PAFAH1B2 – Platelet activating factor acetylhydrolase 1b catalytic subunit 2, Sus scrofa

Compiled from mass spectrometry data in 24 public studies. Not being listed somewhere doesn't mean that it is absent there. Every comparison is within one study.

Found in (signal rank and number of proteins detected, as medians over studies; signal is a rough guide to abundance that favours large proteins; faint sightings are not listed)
- cerebral cortex — #320 of 4600 (1 study)
- pancreatic ductal organoids — #700 of 8300 (1 study)
- longissimus dorsi muscle — #610 of 5100 (1 study)
- IPEC-J2 cells (Sus scrofa with Salmonella enterica) — #410 of 2100 (1 study)
- pancreas — #780 of 6500 (2 studies, 350 to 1200)
- IPEC-J2 cells — #450 of 2000 (1 study)
- caudate nucleus — #830 of 5100 (1 study)
- artery — #560 of 2100 (1 study)
- lung — #820 of 4200 (2 studies, 640 to 1000)
- blood plasma — #410 of 1000 (1 study)
- distal colon — #770 of 3200 (1 study)
- right atrium — #1100 of 5200 (1 study)
- peripheral blood mononuclear cells — #820 of 2800 (1 study)
- left atrium — #1200 of 5200 (1 study)
- right ventricle — #1100 of 5000 (1 study)
- left ventricle — #1200 of 5000 (1 study)
- lung lower lobe — #1000 of 3200 (1 study)
- vocal fold — #800 of 1600 (1 study)
- lung upper lobe — #1100 of 2900 (1 study)
- airway leukocytes — #1000 of 2400 (1 study)
- lung — #1400 of 4600 (1 study)
- oocytes — #860 of 1700 (1 study)
- proximal colon — #1300 of 3500 (1 study)
- heart — #1100 of 2400 (1 study)
- fermented sausage (Sus scrofa with Lactococcus lactis) — #1100 of 1900 (1 study)
- kidney — #1700 of 3300 (1 study)
- jejunum — #1800 of 3500 (1 study)
- liver — #2300 of 5600 (1 study)
- breast — #1400 of 2200 (1 study)
- granulosa cells — #2200 of 4300 (1 study)
- endometrium — #2800 of 5100 (1 study)
- heart left ventricle — #2300 of 3500 (1 study)

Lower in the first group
- 6 months vs 0 months old, large-body Lijiang pigs — longissimus dorsi muscle of large-body Lijiang pigs — 2× (n=3)
- 6 months vs 0 months old, small-body Lijiang pigs — longissimus dorsi muscle of small-body Lijiang pigs — 1.8× (n=3)